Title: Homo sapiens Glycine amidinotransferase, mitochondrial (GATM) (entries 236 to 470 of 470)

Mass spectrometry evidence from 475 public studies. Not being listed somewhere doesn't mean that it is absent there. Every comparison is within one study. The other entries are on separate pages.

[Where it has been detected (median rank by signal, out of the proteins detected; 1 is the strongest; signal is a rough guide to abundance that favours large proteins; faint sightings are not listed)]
colon mucosa	#2700 of 4600 (2 studies, 2400 to 3000)
iPSC-derived neuronal cells	#3500 of 7600 (1 study)
SKM-1 cells	#3100 of 6000 (1 study)
A549 cells (Homo sapiens with Influenza A virus)	#3800 of 8800 (2 studies, 3300 to 4200)
Panc 10.05 cells	#3000 of 5500 (1 study)
stem cell-derived cerebral organoids	#3000 of 5600 (1 study)
femoral artery	#2500 of 3600 (1 study)
temporal cortex	#3000 of 5300 (1 study)
NBL-S cells	#2600 of 3900 (1 study)
acute myeloid leukemia cells	#2700 of 4300 (1 study)
breast tumor	#2900 of 4700 (4 studies, 2200 to 3400)
hESC-derived organoids	#3600 of 7200 (1 study)
induced pluripotent stem cells	#3800 of 7900 (10 studies, middle half 2600 to 4400)
mature monocyte-derived dendritic cells (Homo sapiens with human herpesvirus 2)	#2700 of 3800 (1 study)
HL-60 cells	#3300 of 5900 (1 study)
THP-1 cells (Homo sapiens with Semliki Forest virus)	#3100 of 4900 (1 study)
iPSC-derived cardioids	#3000 of 4600 (1 study)
iPSC-derived endothelial cells	#3600 of 6700 (1 study)
ovarian tumor	#3800 of 7300 (3 studies, 2100 to 4800)
MV4-11 cells	#3800 of 7000 (4 studies, 2800 to 6300)
Ewing sarcoma xenograft tumors (Homo sapiens with Mus musculus)	#3500 of 5600 (1 study)
CD34+ hematopoietic stem/progenitor cells	#3900 of 7000 (1 study)
MEG-01 cells	#4000 of 7300 (2 studies, 3100 to 4800)
HCT116 cells	#4900 of 11000 (1 study)
A549 cells (Homo sapiens with Simian adenovirus Y25 with Severe acute respiratory syndrome coronavirus 2)	#3800 of 6400 (1 study)
colon organoids	#4100 of 7500 (1 study)
A549 cells	#4200 of 7700 (8 studies, middle half 3900 to 4800)
IGROV1 cells	#3500 of 5200 (1 study)
SEM cells	#4400 of 8100 (1 study)
breast	#3900 of 6600 (2 studies, 3300 to 4600)
OVSAHO cells	#3500 of 5000 (1 study)
colorectal tumor	#4400 of 8000 (2 studies, 4000 to 4800)
iPS cells	#4100 of 7100 (2 studies, 2800 to 5500)
skull	#3500 of 5100 (1 study)
iPSC-derived retinal pigment epithelium	#4400 of 7600 (1 study)
T-ALL cells	#4400 of 7500 (1 study)
peripheral blood leukemia cells	#3900 of 5600 (1 study)
LS180 cells	#5400 of 11000 (1 study)
PANC-1 cells	#4800 of 8500 (2 studies, 4700 to 4900)
iPSC-derived myoblasts	#4000 of 5700 (1 study)
LP-1 cells	#4800 of 8100 (1 study)
T47D cells	#4600 of 6900 (1 study)
renal proximal tubular epithelial cells	#4500 of 6400 (1 study)
cultured cancer cells	#5200 of 8300 (1 study)
SH-SY5Y cells	#5400 of 9000 (4 studies, 4800 to 5900)
Ewing sarcoma cells	#4900 of 7300 (1 study)
K562 cells	#5100 of 7600 (2 studies, 4800 to 5400)
foreskin fibroblasts	#5600 of 9000 (1 study)
mammary xenograft tumor (Homo sapiens with Mus musculus)	#5700 of 8300 (1 study)
MAST109 cells	#5900 of 8700 (1 study)
DLD-1 cells	#6300 of 9300 (2 studies, 6000 to 6600)
MDA-MB-468 cells	#7100 of 11000 (1 study)

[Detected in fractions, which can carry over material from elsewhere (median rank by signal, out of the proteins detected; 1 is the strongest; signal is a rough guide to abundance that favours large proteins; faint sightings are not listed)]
liver, low-speed pellet	#16 of 3600 (1 study)
glomerulus, cellular fraction	#37 of 2300 (1 study)
liver, RIPA-soluble fraction	#110 of 2200 (1 study)
liver, microsomes	#160 of 3800 (1 study)
liver, mitochondria	#73 of 480 (1 study)
liver, S9 fraction	#110 of 850 (1 study)
liver, RIPA-insoluble fraction	#190 of 1600 (1 study)
kidney organoids, extracellular matrix	#310 of 3500 (1 study)
primary hepatocytes, culture medium	#160 of 870 (1 study)
MOLM-13 cells, mitochondria	#240 of 2100 (1 study)
blood serum, depleted of abundant proteins	#260 of 1200 (1 study)
RPMI 8226 cells, cell surface	#470 of 2900 (2 studies, 460 to 480)
iPSC-derived cardiomyocytes, culture medium	#400 of 1500 (1 study)
skin, amyloid fibril extract	#530 of 1900 (1 study)
myeloma plasma cells, cell surface	#550 of 2000 (1 study)
angular gyrus, sarkosyl-insoluble fraction	#1300 of 7500 (1 study)
iPSC-derived cortical neurons, insoluble fraction	#860 of 3200 (1 study)
spinal cord, synaptoneurosomes	#1200 of 5500 (1 study)
cerebral cortex, synaptoneurosomes	#1400 of 5400 (1 study)

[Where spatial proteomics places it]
mitochondrion	THP-1 cells, iNeurons
nucleus (UniProt gives mitochondrion and cytoplasm)	NCI-H1568 cells, NCI-H2009 cells

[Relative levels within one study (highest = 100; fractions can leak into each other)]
biliary tract cancer cell lines 100, stomach cancer cell lines 33, soft tissue cancer cell lines 16, autonomic ganglia cancer cell lines 14, down to pleura cancer cell lines 2
HCC1937 cells 100, HCC70 cells 79, HCC1569 cells 25, HCC1187 cells 25, down to LCC2 cells 19
HCC1419 cells 100, HCC1143 cells 41, SUM149PT cells 34, T47D cells 28, down to MDA-MB-157 cells 17
MDA-MB-453 cells 100, HCC1937 cells 83, HCC1599 cells 67, SUM185PE cells 36, down to BT-549 cells 30
hepatocytes 100, Kupffer cells 6, hepatic stellate cells 1
induced pluripotent stem cells 100, RKO cells 19, HT-29 cells 9
OCI-AML5 cells 100, THP-1 cells 60, MV4-11 cells 52, SD-1 cells 46, down to OCI-AML2 cells 8
MHH-CALL-3 cells 100, COG-LL-356h cells 85, COG-LL-402h cells 84, NALM-16 cells 67, down to COG-LL-394h cells 1
SU.86.86 cells 100, KYSE-270 cells 9, COR-L24 cells 3
HuH-1 cells 100, Huh7 cells 39, PLC/PRF/5 cells 30, SNU-182 cells 2, down to HLE cells 1
Panc 10.05 cells 100, PANC-1 cells 34, HPAC cells 32
HuH-1 cells 100, Huh7 cells 39, PLC/PRF/5 cells 29, SNU-182 cells 2, down to HLE cells 1
SK-OV-3 cells 100, CaOV3 cells 55, ES-2 cells 50, NIH:OVCAR-3 cells 49, down to KURAMOCHI cells 28
fractions of neural stem cells: cytosol 100, whole 83, nucleus 24

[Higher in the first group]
primary B cells isolated from human peripheral blood and cultured; EBV infection (4 days) vs uninfected: 1.9-fold (n=3)
primary B cells isolated from human peripheral blood and cultured; EBV infection (7 days) vs uninfected: 2.2-fold (n=3)
primary B cells isolated from human peripheral blood and cultured; EBV infection (14 days) vs uninfected: 2-fold (n=3)
brain tissue from human donors; c9+FTLD-TDP vs healthy control: 1.9-fold (n=10)
engineered cardiac microtissues from human embryonic stem cell-derived cardiomyocytes and fibroblasts; hESC-macrophage engraftment vs no macrophages, day 3: 1.5-fold (n=7)
engineered cardiac microtissues from human embryonic stem cell-derived cardiomyocytes and fibroblasts; hESC-macrophage engraftment vs no macrophages, day 14: 1.8-fold (n=9)
human cerebral organoids derived from stem cells; day 70 vs day 0 of differentiation: 1.4-fold (n=4)
human cerebral organoids derived from stem cells; day 120 vs day 0 of differentiation: 1.6-fold (n=4)
human neural stem cells differentiated in culture for 14 days vs human neural stem cells in culture; 14 days of differentiation (PBS) vs undifferentiated: 1.9-fold (n=3)
patient-derived GNS166 glioma stem cells cultured as adherent neural stem cell cultures; 5 µM FRB44 vs untreated: 1.9-fold (n=4)
patient-derived GNS166 glioma stem cells cultured as adherent neural stem cell cultures; 5 µM FRB56 vs untreated: 1.8-fold (n=4)
human Hap1 cells; chloroquine vs untreated, both DDI2 knockout: 1.7-fold (n=2)
human HCCLM3 hepatocellular carcinoma cells; TGFB1 (10 ng/mL, 48 h) vs untreated: 1.8-fold (n=3)
CD34-positive hematopoietic stem cells from mobilized peripheral blood of healthy donors, expanded in vitro; 14 days on 2D polystyrene vs day 0: 3.4-fold (n=4)
CD34-positive hematopoietic stem cells from mobilized peripheral blood of healthy donors, expanded in vitro; 14 days on 3D PDMS scaffolds vs day 0: 2.7-fold (n=4)
culture medium of differentiated human HepaRG cells; 5 µM tebufenpyrad (24 h) vs DMSO solvent control: 1.5-fold (n=3)
culture medium of differentiated human HepaRG cells; 10 µM tebufenpyrad (24 h) vs DMSO solvent control: 1.9-fold (n=3)
human induced pluripotent stem cells undergoing hepatogenic differentiation; day 12 of hepatogenic differentiation vs day 0 undifferentiated: 3.9-fold (n=4)
human induced pluripotent stem cells undergoing hepatogenic differentiation; day 12 of HC3X differentiation vs day 0 undifferentiated: 11-fold (n=4)
human induced pluripotent stem cells undergoing hepatogenic differentiation; day 20 of HC3X differentiation vs day 0 undifferentiated: 8.8-fold (n=4)
human HL-60 acute myeloid leukemia cells; venetoclax-azacitidine resistant subline vs parental: 2.5-fold (n=4)
induced hepatocytes differentiated from human iPSCs in culture vs human induced pluripotent stem cells; induced hepatocytes vs iPSCs, both control: 32-fold (n=5)
human hiPSC-derived Ngn2-induced neurons vs human hiPSCs; Ngn2-induced neurons (18 days) vs hiPSCs: 4.5-fold (n=2)
human iPSC-derived NGN2-induced glutamatergic neurons; differentiation time point 10 vs time point 1: 6.3-fold (n=2)
H9 human embryonic stem cells differentiating into induced neurons by NGN2 induction; day 1 vs day 0 of neuronal differentiation: 4-fold (n=2)
H9 human embryonic stem cells differentiating into induced neurons by NGN2 induction; day 2 vs day 0 of neuronal differentiation: 16-fold (n=2)
H9 human embryonic stem cells differentiating into induced neurons by NGN2 induction; day 4 vs day 0 of neuronal differentiation: 16-fold (n=2)
H9 human embryonic stem cells differentiating into induced neurons by NGN2 induction; day 6 vs day 0 of neuronal differentiation: 10-fold (n=2); this study has 6 more such comparisons
human iPSC-derived NGN2-induced glial-free excitatory neurons (igNeurons) differentiated from iPSCs; 9 days of differentiation vs undifferentiated iPSCs: 5.4-fold (n=3)
human iPSC-derived NGN2-induced glial-free excitatory neurons (igNeurons) differentiated from iPSCs; day 40 neurons vs undifferentiated iPSCs: 2.8-fold (n=3)
human H9 embryonic stem cell-derived induced neurons at day 20 of differentiation; ATG12 knockout vs wild type: 1.3-fold (n=4)
human iPSC-derived cells carrying doxycycline-inducible NGN2, cultured feeder-free; day 7 of neuronal induction vs undifferentiated iPSCs: 10-fold (n=3)
human iPSC-derived cells carrying doxycycline-inducible NGN2, cultured feeder-free; day 14 of neuronal induction vs undifferentiated iPSCs: 6.9-fold (n=3)
human KOLF2.1J iPSCs differentiated into neurons in culture; day 3 of neuronal differentiation vs undifferentiated iPSCs: 22-fold (n=5)
human KOLF2.1J iPSCs differentiated into neurons in culture; day 7 of neuronal differentiation vs undifferentiated iPSCs: 8.8-fold (n=5)
human KOLF2.1J iPSCs differentiated into neurons in culture; day 10 of neuronal differentiation vs undifferentiated iPSCs: 6.1-fold (n=5)
human KOLF2.1J iPSCs differentiated into neurons in culture; day 14 of neuronal differentiation vs undifferentiated iPSCs: 4.4-fold (n=5); this study has 2 more such comparisons
human NGN3-inducible iPSC-derived neurons (NGN3m line) differentiated in culture; day 1 vs day 0 of doxycycline-induced NGN3 differentiation: 5.8-fold (n=3)
human NGN3-inducible iPSC-derived neurons (NGN3m line) differentiated in culture; day 3 vs day 0 of doxycycline-induced NGN3 differentiation: 29-fold (n=3)
human NGN3-inducible iPSC-derived neurons (NGN3m line) differentiated in culture; day 5 vs day 0 of doxycycline-induced NGN3 differentiation: 35-fold (n=3)
human Ff-I01 iPSCs differentiated into hepatocyte-like cells in 2D culture; day 4 of differentiation vs day 0 iPSCs: 2.4-fold (n=2)
human Ff-I01 iPSCs differentiated into hepatocyte-like cells in 2D culture; day 7 of differentiation vs day 0 iPSCs: 2.8-fold (n=3)
human Ff-I01 iPSCs differentiated into hepatocyte-like cells in 2D culture; day 11 of differentiation vs day 0 iPSCs: 3-fold (n=3)
human Ff-I01 iPSCs differentiated into hepatocyte-like cells in 2D culture; day 13 of differentiation vs day 0 iPSCs: 33-fold (n=3); this study has 2 more such comparisons
human jejunal enteroids derived from adult stem cells; apical-out suspension culture vs Matrigel culture, both in differentiation medium for 6 days: 4.2-fold (n=4)
primary human kidney proximal tubular epithelial cells (hTECs) expanded in culture; TGF-β for 48 h (samples labelled tgfb_1ug) vs untreated: 1.7-fold (n=3)
primary human kidney proximal tubular epithelial cells (hTECs) expanded in culture; TGF-β for 48 h (samples labelled tgfb_2ug) vs untreated: 1.7-fold (n=3)
fresh-frozen tumour tissue from patients with liver or bile duct cancers; hepatocellular carcinoma vs intrahepatic cholangiocarcinoma on normal liver: 7.6-fold (n=6)
human macrophages cultured on type I collagen; M2a vs M1 polarization, both in 2D culture: 3.7-fold (n=2)
human MM.1S multiple myeloma cells; E14 (1 µM, 18 h) vs DMSO: 1.9-fold (n=4)
primary human myotubes differentiated in culture from skeletal muscle myoblasts in serum-free medium; day 10 vs day 1 of differentiation, without IGF1: 1.5-fold (n=4)
primary human myotubes differentiated in culture from skeletal muscle myoblasts in serum-free medium; day 10 vs day 1 of differentiation, with IGF1: 1.5-fold (n=4)
human OCI-Ly8 diffuse large B cell lymphoma cells; DOT1L inhibitor plus EZH2 inhibitor vs DMSO: quantified only in Combination (n=4)
human PANC-1 pancreatic cancer cells; RMC-7977 (168 h) vs DMSO: 1.7-fold (n=3)
pancreatic cells differentiated in vitro from human embryonic stem cell line HUES8; day 59 duct-like organoids vs day 13 pancreatic progenitors: 4.9-fold (n=3)
human PaTu-8902 pancreatic cancer cells; 500 nM brequinar (7 days) vs DMSO: 2.6-fold (n=3)
human PaTu-8902 pancreatic cancer cells; 5 uM brequinar (7 days) vs DMSO: 2.7-fold (n=3)
human PaTu-8988T pancreatic cancer cells; 5 uM brequinar (24 h) vs DMSO: 1.3-fold (n=3)
human RD embryonal rhabdomyosarcoma cells; STAU1 knockdown vs control: 4.4-fold (n=3)
human ReNcell neural stem cells differentiated into neurons; day 3 vs day 0 of neuronal induction, 2D culture: 3.4-fold (n=2)
human ReNcell neural stem cells differentiated into neurons; day 8 vs day 0 of neuronal induction, 2D culture: 5.2-fold (n=2)
human ReNcell neural stem cells differentiated into neurons; day 18 vs day 0 of neuronal induction, 2D culture: 4.9-fold (n=2)
human ReNcell neural stem cells differentiated into neurons; day 3 vs day 0 of neuronal induction, 3D culture: 2.5-fold (n=2); this study has 2 more such comparisons
right ventricular myocardium of human hearts; HFrEF without right ventricular dysfunction vs non-failing donor hearts: 2.4-fold (n=10)
human SH-SY5Y neuroblastoma cells; differentiated vs undifferentiated, wild type: quantified only in Diff WT (n=3)
human SH-SY5Y neuroblastoma cells; FT671 vs DMSO, undifferentiated: quantified only in Undiff FT671 (n=3)
human SH-SY5Y neuroblastoma cells; retinoic acid in 10% FBS for 6 days vs undifferentiated: 6.1-fold (n=3)
human SH-SY5Y neuroblastoma cells; retinoic acid then retinoic acid plus TPA in 10% FBS for 6 days vs undifferentiated: 8.4-fold (n=3)
human SH-SY5Y neuroblastoma cells; retinoic acid in 3% FBS for 6 days vs undifferentiated: 5.3-fold (n=3)
human SH-SY5Y neuroblastoma cells; retinoic acid then retinoic acid plus TPA in 3% FBS for 6 days vs undifferentiated: 9.3-fold (n=3)
patient-derived SU-DIPGXIII diffuse midline glioma cells; FB23-2 (8 µM, 24 h) vs DMSO: 2.3-fold (n=3)
postoperative abdominal drain fluid from patients after pancreatic surgery; postoperative leakage vs no leakage, day 1 after surgery: 4.6-fold (n=14)
laser-microdissected grey matter of temporal cortex from human post-mortem brain; semantic dementia vs non-demented controls: 2.5-fold (n=22)
post-mortem middle temporal lobe grey matter from human donors; early-onset Alzheimer's disease vs age-matched cognitively unimpaired younger controls: 1.8-fold (n=11)
human THP-1 cells; Semliki Forest virus infection vs mock: 1.7-fold (n=4)
PMA-differentiated human THP-1 macrophages; MVA infection (12 h) vs mock-infected (12 h): 1.3-fold (n=2)

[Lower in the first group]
human 22Rv1 prostate cancer cells vs human RWPE-1 benign prostate epithelial cells; 22Rv1 prostate cancer cells vs benign RWPE-1 cells, both in MEM: quantified only in RWPE-1 MEM (n=3)
colon tissue of patients with metastatic colorectal cancer; primary colorectal carcinoma vs normal adjacent mucosa: 2.6-fold (n=4)
colon tissue from colorectal cancer patients; colorectal cancer tumor vs adjacent normal tissue: 2.4-fold (n=45)
differentiated epithelial cells of human colon organoids grown in vitro vs stem cells of human colon organoids grown in vitro; differentiated cells vs stem cells: 1.6-fold (n=3)
embryoid bodies differentiated from human hi12 iPSCs vs human hi12 induced pluripotent stem cells; embryoid bodies vs iPSCs: 2.6-fold (n=3)
embryoid bodies differentiated from human HS980 embryonic stem cells vs human HS980 embryonic stem cells; embryoid body differentiation vs undifferentiated stem cells: 1.7-fold (n=3)
pan-cytokeratin-positive keratinocytes laser-microdissected from FFPE skin biopsies of people; toxic epidermal necrolysis vs healthy skin: 1.9-fold (n=5)
esophageal biopsies from humans; Barrett's esophagus vs normal esophagus: 2.1-fold (n=5)
microdissected parenchymal regions of pancreas from pancreatic ductal adenocarcinoma patients; neoplastic parenchyma vs histologically healthy acinar parenchyma: 20-fold (n=9)
human HEK293 cells; COX6B1 knockout vs wild type: quantified only in Wild type (n=3)
differentiated human HepaRG hepatocyte-like cells; middle-dose deoxynivalenol vs DMSO vehicle: 1.7-fold (n=4)
differentiated human HepaRG hepatocyte-like cells; high-dose deoxynivalenol vs DMSO vehicle: 2.5-fold (n=4)
hepatic progenitor cells (day 9 of differentiation) derived from human embryonic stem cells; HNF4A DNA-binding domain deletion vs wild type, at day 9: 8.3-fold (n=4)
hepatic progenitor cells (day 9 of differentiation) derived from human embryonic stem cells; HNF4A SUMO consensus motif mutant (K365R, D367A) vs wild type, at day 9: 1.6-fold (n=4)
immature hepatocytes (day 16 of differentiation) derived from human embryonic stem cells; HNF4A DNA-binding domain deletion vs wild type, at day 16: 9.2-fold (n=4)
ileal biopsies from patients with Crohn's disease; ulcer edge vs paired non-involved tissue: 1.7-fold (n=8)
laser-microdissected inner epidermis (excluding stratum corneum) of human skin biopsies; lesional vs non-lesional skin of psoriasis patients: 2.2-fold (n=8)
laser-microdissected inner epidermis (excluding stratum corneum) of human skin biopsies; lesional psoriasis skin vs healthy control skin: 2.6-fold (n=8)
intestinal biopsies (ileum or colon) from newly diagnosed, treatment-naive patients and healthy controls; Crohn's disease vs healthy control: 1.9-fold (n=67)
small extracellular vesicles from the supernatant of human iPSC-derived astrocytes; JC polyomavirus infection (day 14) vs mock infection: 2.3-fold (n=4)
small extracellular vesicles from the supernatant of human iPSC-derived astrocytes; JC polyomavirus infection (day 21) vs mock infection: 2.9-fold (n=4)
human induced pluripotent stem cells differentiated into keratinocytes in culture; day 17 of differentiation vs day 0: 6.9-fold (n=5)
human jejunal enteroids derived from adult stem cells; basal-out suspension culture vs Matrigel culture, both in differentiation medium for 6 days: 1.7-fold (n=4)
adjacent non-tumour kidney tissue from patients with chromophobe renal cell carcinoma; chromophobe renal cell carcinoma tumour vs adjacent healthy kidney tissue: 180-fold (n=10)
formalin-fixed paraffin-embedded kidney explant tissue from humans; diabetic kidney disease vs non-diseased kidney: 1.7-fold (n=5)
kidney organoids differentiated from human induced pluripotent stem cells; day 34 vs day 22 of differentiation: 3.6-fold (n=3)
liver tissue from patients with hepatocellular carcinoma; hepatocellular carcinoma tumor vs adjacent non-tumor tissue: 2.4-fold (n=124)
liver tissue of hepatocellular carcinoma patients; hepatocellular carcinoma tumor vs matched adjacent non-tumor tissue: 2-fold (n=8)
formalin-fixed paraffin-embedded liver tissue from patients with hepatocellular carcinoma; lymphocyte-rich hepatocellular carcinoma vs adjacent normal tissue: 1.9-fold (n=13)
immune cell-depleted cell pellets (tumor, hepatocyte and stromal cells) from liver tissue of patients with hepatocellular carcinoma; hepatocellular carcinoma tumor vs adjacent non-tumorous liver: 1.7-fold (n=29)
RIPA-soluble protein fraction of human liver tissue; severe alcohol-related hepatitis vs healthy liver: 3-fold (n=11)
RIPA-insoluble protein fraction of human liver tissue; severe alcohol-related hepatitis vs healthy liver: 3.3-fold (n=11)
RIPA-insoluble protein fraction of human liver tissue; severe alcohol-related hepatitis vs alcohol-related cirrhosis: 2.2-fold (n=11)
human LNCaP prostate cancer cells vs human RWPE-1 benign prostate epithelial cells; LNCaP prostate cancer cells vs benign RWPE-1 cells, both in MEM: quantified only in RWPE-1 MEM (n=3)
human LUHMES cells differentiated towards neurons in culture; day 15 of differentiation vs day 0, wild type: 4-fold (n=3)
mitochondria isolated from COX4I1-knockout human MOLM-13 leukemia cells; wild-type COX4I1 cDNA vs empty vector: 4-fold (n=3)
in vitro polarized macrophages derived from blood monocytes of healthy donors; M1 polarization (LPS + IFN-gamma) vs M2 polarization (IL-4 + IL-13): 97-fold (n=3)
monocyte-derived myeloid cells from healthy human blood donors; CAF-induced MDSC vs immature dendritic cells: 2-fold (n=3)
human OE33 oesophageal adenocarcinoma cells; radioresistant OE33R vs parental radiosensitive OE33P: 3.9-fold (n=4)
formalin-fixed paraffin-embedded pancreas tissue from people; acinar cell carcinoma vs normal: 3.4-fold (n=9)
formalin-fixed paraffin-embedded pancreas tissue from people; pancreatoblastoma vs normal: 9.4-fold (n=9)
formalin-fixed paraffin-embedded pancreas tissue from people; pancreatic ductal adenocarcinoma vs normal: 110-fold (n=9)
human PC3 prostate cancer cells vs human RWPE-1 benign prostate epithelial cells; PC3 prostate cancer cells vs benign RWPE-1 cells, both in MEM: quantified only in RWPE-1 MEM (n=3)
human induced pluripotent stem cell-derived retinal pigment epithelium monolayers; 48 h after enzymatic dissociation vs undissociated monolayer: 1.3-fold (n=3)
sonicate fluid from arthroplasty components removed at revision surgery from people; periprosthetic joint infection vs non-infectious arthroplasty failure: 5-fold (n=24)
culture supernatant of human THP-1 cells; TNF plus cycloheximide (24 h) vs before treatment: 6.3-fold (n=4)

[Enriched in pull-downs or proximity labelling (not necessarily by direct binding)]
streptavidin pull-downs from human embryonic stem cell-derived ventricular cardiomyocytes; ZNF436-TurboID pull-down vs GFP control pull-down, both with biotin: 2.7-fold (n=2)

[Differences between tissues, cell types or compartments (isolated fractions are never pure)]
extracellular vesicles isolated by density gradient from postmortem brain tissue of individuals with Alzheimer's disease; density fraction 4 (endo-lysosomal-enriched EVs) vs fraction 1 (plasma membrane-enriched EVs): 2.2-fold lower (n=8)
extracellular vesicles isolated by density gradient from postmortem brain tissue of individuals with Alzheimer's disease; density fraction 7 (mitochondria-enriched EVs) vs fraction 4 (endo-lysosomal-enriched EVs): 1.7-fold higher (n=8)
cortical brain tissue of healthy adult humans; isolated cerebral vessels vs bulk cortical tissue: 3.9-fold lower (n=4)
Homo sapiens; foreskin fibroblasts vs H9 embryonic stem cells: 1.7-fold lower (n=3)
Homo sapiens; hepatic stellate cells vs hepatocytes: 150-fold lower (n=3)
Homo sapiens; HT-29 cells vs iPSCs: 11-fold lower (n=3)
Homo sapiens; HUVECs vs iPSCs: quantified only in iPSC (n=3)
Homo sapiens; KURAMOCHI vs NIHOVCAR3 cells: 1.6-fold lower (n=6)
human heart tissue biopsies from patients undergoing mitral valve surgery; left atrium vs left ventricle: 2.7-fold higher (n=3)
sorted cells of the IDH1-mutant astrocytoma-derived line LGG275 after growth factor withdrawal; CD44-negative GLAST-negative oligodendrocyte-like cells vs CD44-positive GLAST-positive astrocyte-like cells: 1.9-fold lower (n=3)
Homo sapiens; liver sinusoidal endothelial cells vs hepatocytes: quantified only in Hepatocytes (n=3)
human neural stem cells; nucleus vs whole cell input: 3.6-fold lower (n=4)
human neural stem cells; nucleus vs cytosol: 4.2-fold lower (n=4)
Homo sapiens; hSYN1::dTomato+ neurons vs SOX2::EGFP+ progenitors at day 40: 1.4-fold lower (n=3)
Homo sapiens; hSYN1::dTomato+ neurons vs SOX2::EGFP+ progenitors at day 60: 1.8-fold lower (n=3)
Homo sapiens; hSYN1::dTomato+ neurons vs SOX2::EGFP+ progenitors at day 90: 1.8-fold lower (n=3)
Homo sapiens; hSYN1::dTomato+ neurons vs SOX2::EGFP+ progenitors at day 120: 1.5-fold lower (n=3)
Homo sapiens; ductal organoids vs exocrine tissue: 23-fold lower (n=2)
Homo sapiens; islets vs exocrine tissue, non-pregnant: 9.7-fold lower (n=6)
Homo sapiens; RKO cells vs iPSCs: 4.9-fold lower (n=3)
Homo sapiens cell surface; RS4;11 B-ALL cells vs EBV B lymphoblastoid cells: quantified only in RS4;11 (n=3)

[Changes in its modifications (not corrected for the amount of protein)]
K237 acetylation (P50440): human HAP1 cells; MS-275 (3 µM, 24 h) vs untreated: 1.6-fold higher (n=3)
S38 phosphorylation (P50440): human pancreatic ductal adenocarcinoma cells; copanlisib plus subasumstat (24 h) vs vehicle control (24 h): 2.3-fold higher (n=3)
S38 phosphorylation (P50440): human pluripotent stem cells differentiating into cerebral organoids; 8 days vs 0 min of differentiation: 1.5-fold higher (n=4)
Y100 tyrosine phosphorylation (P50440): human TMD8 B-cell lymphoma cells; CSK inhibitor (15 min) vs DMSO: 1.8-fold higher (n=3)